## Protein phosphatase 2 scaffold subunit Aalpha (PPP2R1A) in Felis catus

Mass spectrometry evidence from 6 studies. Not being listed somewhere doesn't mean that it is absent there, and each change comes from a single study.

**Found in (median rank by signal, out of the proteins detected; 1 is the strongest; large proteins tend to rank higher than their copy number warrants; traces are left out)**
* brain	rank 80 of 1300 (1 study)
* renal medulla	rank 220 of 2400 (1 study)
* renal cortex	rank 340 of 2600 (1 study)
* blood serum	rank 310 of 1600 (1 study)
* oocytes	rank 450 of 3200 (1 study)
* heart	rank 240 of 530 (1 study)
* skeletal muscle	rank 520 of 2100 (1 study)
* connective tissue	rank 820 of 1800 (1 study)